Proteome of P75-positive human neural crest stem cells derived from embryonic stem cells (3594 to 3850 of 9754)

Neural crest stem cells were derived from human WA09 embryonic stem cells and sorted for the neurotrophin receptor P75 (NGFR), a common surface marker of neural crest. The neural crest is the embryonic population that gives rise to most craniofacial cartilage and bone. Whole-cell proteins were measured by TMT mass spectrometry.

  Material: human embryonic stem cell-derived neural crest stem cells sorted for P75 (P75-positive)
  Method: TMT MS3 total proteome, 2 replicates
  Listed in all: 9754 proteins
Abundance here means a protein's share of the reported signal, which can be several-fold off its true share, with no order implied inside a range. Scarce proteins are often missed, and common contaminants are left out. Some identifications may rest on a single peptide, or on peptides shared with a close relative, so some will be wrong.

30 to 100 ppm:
ABAT (4-aminobutyrate aminotransferase, mitochondrial); ABCC1 (Multidrug resistance-associated protein 1); ABCF3 (ATP-binding cassette sub-family F member 3); ABHD16A (Phosphatidylserine lipase ABHD16A); ACAD8 (Isobutyryl-CoA dehydrogenase, mitochondrial); ACBD7 (Acyl-CoA-binding domain-containing protein 7); ACTR8 (Actin-related protein 8); ADPRS (ADP-ribosylhydrolase ARH3); AGTPBP1 (Cytosolic carboxypeptidase 1); ANKS1A (Ankyrin repeat and SAM domain-containing protein 1A); ANO10 (Anoctamin-10); APBB1 (Amyloid beta precursor protein binding family B member 1); ARHGEF17 (Rho guanine nucleotide exchange factor 17); ARL4C (ADP-ribosylation factor-like protein 4C); ARL8B (ADP-ribosylation factor-like protein 8B); ARMC10 (Armadillo repeat-containing protein 10); ARMC9 (LisH domain-containing protein ARMC9); ARRB2 (Beta-arrestin-2); ATAD2 (ATPase family AAA domain-containing protein 2); ATAD2B (ATPase family AAA domain-containing protein 2B).
ATG12 (Ubiquitin-like protein ATG12); ATL2 (Atlastin-2); ATP6V1H (V-type proton ATPase subunit H); ATRN (Attractin); ATXN3 (Ataxin-3); AUP1 (Lipid droplet-regulating VLDL assembly factor AUP1); BCAR1 (Breast cancer anti-estrogen resistance protein 1); BLM (RecQ-like DNA helicase BLM); BRAT1 (Integrator complex assembly factor BRAT1); BRD7 (Bromodomain-containing protein 7); BRD8 (Bromodomain-containing protein 8); BRK1 (Protein BRICK1); BUB1B (Mitotic checkpoint serine/threonine-protein kinase BUB1 beta); CA3 (Carbonic anhydrase 3); CAMK2G (Calcium/calmodulin-dependent protein kinase type II subunit gamma); CAPN7 (Calpain-7); CCDC12 (Coiled-coil domain-containing protein 12); CCDC51 (Mitochondrial potassium channel); CCDC9 (Coiled-coil domain-containing protein 9); CCZ1B (Vacuolar fusion protein CCZ1 homolog B).
CIAO2B (Cytosolic iron-sulfur assembly component 2B); CLASRP (CLK4-associating serine/arginine rich protein); COG8 (Conserved oligomeric Golgi complex subunit 8); COPS8 (COP9 signalosome complex subunit 8); CTDSPL2 (CTD small phosphatase-like protein 2); CWF19L2 (CWF19-like protein 2); CYC1 (Cytochrome c1, heme protein, mitochondrial); CYP20A1 (Cytochrome P450 20A1); DCP1A (mRNA-decapping enzyme 1A); DDX49 (Probable ATP-dependent RNA helicase DDX49); DENND2B (DENN domain-containing protein 2B); DGUOK (Deoxyguanosine kinase, mitochondrial); DIMT1 (Dimethyladenosine transferase); DLG2 (Disks large homolog 2); DNAAF10 (Dynein axonemal assembly factor 10); DOCK11 (Dedicator of cytokinesis protein 11); DPH6 (Diphthine--ammonia ligase); DPM1 (Dolichol-phosphate mannosyltransferase subunit 1); DPY19L3 (Protein C-mannosyl-transferase DPY19L3); EARS2 (Nondiscriminating glutamyl-tRNA synthetase EARS2, mitochondrial).
EEF2K (Eukaryotic elongation factor 2 kinase); EHD3 (EH domain-containing protein 3); EIF1AD (Probable RNA-binding protein EIF1AD); EIF1AX (Eukaryotic translation initiation factor 1A, X-chromosomal); EXOSC1 (Exosome complex component CSL4); F8A1 (40-kDa huntingtin-associated protein); FAH (Fumarylacetoacetase); FAM50A (Protein FAM50A); FNTA (Protein farnesyltransferase/geranylgeranyltransferase type-1 subunit alpha); FYN (Tyrosine-protein kinase Fyn); GADD45GIP1 (Large ribosomal subunit protein mL64); GALC (Galactocerebrosidase); GALK1 (Galactokinase); GCC1 (GRIP and coiled-coil domain-containing protein 1); GCSH (Glycine cleavage system H protein, mitochondrial); GDE1 (Glycerophosphodiester phosphodiesterase 1); GINS1 (DNA replication complex GINS protein PSF1); GINS2 (DNA replication complex GINS protein PSF2); GJB6 (Gap junction beta-6 protein); GK (Glycerol kinase).
GNB4 (Guanine nucleotide-binding protein subunit beta-4); GOSR1 (Golgi SNAP receptor complex member 1); GPAA1 (GPI-anchor transamidase component GPAA1); GPATCH1 (G patch domain-containing protein 1); GPRASP2 (G-protein coupled receptor-associated sorting protein 2); GPT2 (Alanine aminotransferase 2); GREB1 (Protein GREB1); GRK2 (Beta-adrenergic receptor kinase 1); HNRNPH2 (Heterogeneous nuclear ribonucleoprotein H2); IDH3B (Isocitrate dehydrogenase [NAD] subunit beta, mitochondrial); IDUA (Alpha-L-iduronidase); ITPR2 (Inositol 1,4,5-trisphosphate-gated calcium channel ITPR2); JCAD (Junctional cadherin 5-associated protein); KDM5B (Lysine-specific demethylase 5B); KDM5C (Lysine-specific demethylase 5C); KHDRBS2 (KH domain-containing, RNA-binding, signal transduction-associated protein 2); KIF7 (Kinesin-like protein KIF7); LDB1 (LIM domain-binding protein 1); LIN28B (Protein lin-28 homolog B); LNPEP (Leucyl-cystinyl aminopeptidase).
LRCH3 (DISP complex protein LRCH3); LSG1 (Large subunit GTPase 1 homolog); LSM3 (U6 snRNA-associated Sm-like protein LSm3); LSM7 (U6 snRNA-associated Sm-like protein LSm7); LTBP1 (Latent-transforming growth factor beta-binding protein 1); LYN (Tyrosine-protein kinase Lyn); LYPLA2 (Acyl-protein thioesterase 2); LYPLAL1 (Lysophospholipase-like protein 1); MAIP1 (m-AAA protease-interacting protein 1, mitochondrial); MAP3K7 (Mitogen-activated protein kinase kinase kinase 7); MAPK14 (Mitogen-activated protein kinase 14); MARK2 (Serine/threonine-protein kinase MARK2); MAVS (Mitochondrial antiviral-signaling protein); MED12 (Mediator of RNA polymerase II transcription subunit 12); MED24 (Mediator of RNA polymerase II transcription subunit 24); METTL13 (eEF1A lysine and N-terminal methyltransferase); MEX3A (RNA-binding protein MEX3A); MEX3D (RNA-binding protein MEX3D); MGRN1 (E3 ubiquitin-protein ligase MGRN1); MIB1 (E3 ubiquitin-protein ligase MIB1).
MIEN1 (Migration and invasion enhancer 1); MOB3A (MOB kinase activator 3A); MRPL17 (Large ribosomal subunit protein bL17m); MRPL19 (Large ribosomal subunit protein bL19m); MRPL50 (Large ribosomal subunit protein mL50); MRPS16 (Small ribosomal subunit protein bS16m); MRPS23 (Small ribosomal subunit protein mS23); MRPS26 (Small ribosomal subunit protein mS26); MSH3 (DNA mismatch repair protein Msh3); MSMO1 (Methylsterol monooxygenase 1); MSRB2 (Methionine-R-sulfoxide reductase B2, mitochondrial); MTIF3 (Translation initiation factor IF-3, mitochondrial); MTMR6 (Phosphatidylinositol-3,5-bisphosphate 3-phosphatase MTMR6); MXRA7 (Matrix-remodeling-associated protein 7); MYCBP (c-Myc-binding protein); NCALD (Neurocalcin-delta); NCAPD3 (Condensin-2 complex subunit D3); NEK6 (Serine/threonine-protein kinase Nek6); NF1 (Neurofibromin); NFIA (Nuclear factor 1 A-type).
NFU1 (NFU1 iron-sulfur cluster scaffold homolog, mitochondrial); NGFR (Tumor necrosis factor receptor superfamily member 16); NIBAN1 (Protein Niban 1); NKTR (NK-tumor recognition protein); NOL10 (Nucleolar protein 10); NRBP1 (Nuclear receptor-binding protein); NSL1 (Kinetochore-associated protein NSL1 homolog); NT5C3A (Cytosolic 5'-nucleotidase 3A); NUDT2 (Bis(5'-nucleosyl)-tetraphosphatase [asymmetrical]); ODF2 (Outer dense fiber protein 2); OGFOD1 (Prolyl 3-hydroxylase OGFOD1); OLFML2B (Olfactomedin-like protein 2B); ORC2 (Origin recognition complex subunit 2); ORC4 (Origin recognition complex subunit 4); P0DOX8 (Immunoglobulin lambda-1 light chain); PAFAH1B2 (Platelet-activating factor acetylhydrolase IB subunit alpha2); PAIP2 (Polyadenylate-binding protein-interacting protein 2); PALD1 (Paladin); PALMD (Palmdelphin); PALS1 (Protein PALS1).
PANK1 (Pantothenate kinase 1); PARD3 (Partitioning defective 3 homolog); PBX3 (Pre-B-cell leukemia transcription factor 3); PCOLCE (Procollagen C-endopeptidase enhancer 1); PDPK1 (3-phosphoinositide-dependent protein kinase 1); PEG10 (Retrotransposon-derived protein PEG10); PEX11B (Peroxisomal membrane protein 11B); PHF20L1 (PHD finger protein 20-like protein 1); PIGK (GPI-anchor transamidase); PMM2 (Phosphomannomutase 2); POLE (DNA polymerase epsilon catalytic subunit A); POLR1B (DNA-directed RNA polymerase I subunit RPA2); PPAN (Suppressor of SWI4 1 homolog); PRKACB (cAMP-dependent protein kinase catalytic subunit beta); PRKCI (Protein kinase C iota type); PRR12 (Proline-rich protein 12); PRXL2A (Peroxiredoxin-like 2A); PTPN2 (Tyrosine-protein phosphatase non-receptor type 2); RAB8A (Ras-related protein Rab-8A); RAD23A (UV excision repair protein RAD23 homolog A).
RALBP1 (RalA-binding protein 1); RANBP6 (Ran-binding protein 6); RAP2A (Ras-related protein Rap-2a); RASSF2 (Ras association domain-containing protein 2); RBM19 (Probable RNA-binding protein 19); RBPJ (Recombining binding protein suppressor of hairless); RCL1 (RNA 3'-terminal phosphate cyclase-like protein); RFTN1 (Raftlin); RIMOC1 (RAB7A-interacting MON1-CCZ1 complex subunit 1); RIOX1 (Ribosomal oxygenase 1); RIPK1 (Receptor-interacting serine/threonine-protein kinase 1); RPL26 (Large ribosomal subunit protein uL24); RPP30 (Ribonuclease P protein subunit p30); RPS27 (Small ribosomal subunit protein eS27); RPTOR (Regulatory-associated protein of mTOR); RYBP (RING1 and YY1-binding protein); SCFD2 (Sec1 family domain-containing protein 2); SDHC (Succinate dehydrogenase cytochrome b560 subunit, mitochondrial); SEC61B (Protein transport protein Sec61 subunit beta); SERPINB1 (Leukocyte elastase inhibitor).
SETD1A (Histone-lysine N-methyltransferase SETD1A); SFXN3 (Sideroflexin-3); SHTN1 (Shootin-1); SIL1 (Nucleotide exchange factor SIL1); SIRPA (Tyrosine-protein phosphatase non-receptor type substrate 1); SIX1 (Homeobox protein SIX1); SLC25A10 (Mitochondrial dicarboxylate carrier); SLC27A1 (Long-chain fatty acid transport protein 1); SLC7A5 (Large neutral amino acids transporter small subunit 1); SMG8 (Nonsense-mediated mRNA decay factor SMG8); SNRPD1 (Small nuclear ribonucleoprotein Sm D1); SNX17 (Sorting nexin-17); SNX30 (Sorting nexin-30); SPATS2 (Spermatogenesis-associated serine-rich protein 2); SPC25 (Kinetochore protein Spc25); SPCS3 (Signal peptidase complex subunit 3); SPRY4 (Protein sprouty homolog 4); STK38 (Serine/threonine-protein kinase 38); STOML2 (Stomatin-like protein 2, mitochondrial); TACO1 (Translational activator of cytochrome c oxidase 1).
TADA3 (Transcriptional adapter 3); TCEAL3 (Transcription elongation factor A protein-like 3); TENM3 (Teneurin-3); TGFBRAP1 (Transforming growth factor-beta receptor-associated protein 1); TMED9 (Transmembrane emp24 domain-containing protein 9); TMEM70 (Transmembrane protein 70, mitochondrial); TMX1 (Thioredoxin-related transmembrane protein 1); TNS3 (Tensin-3); TOPBP1 (DNA topoisomerase 2-binding protein 1); TPP1 (Tripeptidyl-peptidase 1); TRPC4AP (Short transient receptor potential channel 4-associated protein); TTC9C (Tetratricopeptide repeat protein 9C); UBL4A (Ubiquitin-like protein 4A); UFSP2 (Ufm1-specific protease 2); UNC119B (Protein unc-119 homolog B); USP34 (Ubiquitin carboxyl-terminal hydrolase 34); UTP18 (U3 small nucleolar RNA-associated protein 18 homolog); UTP25 (U3 small nucleolar RNA-associated protein 25 homolog); VAMP2 (Vesicle-associated membrane protein 2); VAMP7 (Vesicle-associated membrane protein 7).
VPS8 (Vacuolar protein sorting-associated protein 8 homolog); VTI1B (Vesicle transport through interaction with t-SNAREs homolog 1B); VWF (von Willebrand factor); WASHC4 (WASH complex subunit 4); WDR44 (WD repeat-containing protein 44); WDR7 (WD repeat-containing protein 7); WRNIP1 (ATPase WRNIP1); XPNPEP3 (Xaa-Pro aminopeptidase 3); YIPF1 (Protein YIPF1); ZCCHC9 (Zinc finger CCHC domain-containing protein 9); ZFPL1 (Zinc finger protein-like 1); ZMYND11 (Zinc finger MYND domain-containing protein 11); ZNF22 (Zinc finger protein 22); ZNF281 (Zinc finger protein 281); ZNF428 (Zinc finger protein 428); ZNF598 (E3 ubiquitin-protein ligase ZNF598); ZWILCH (Protein zwilch homolog).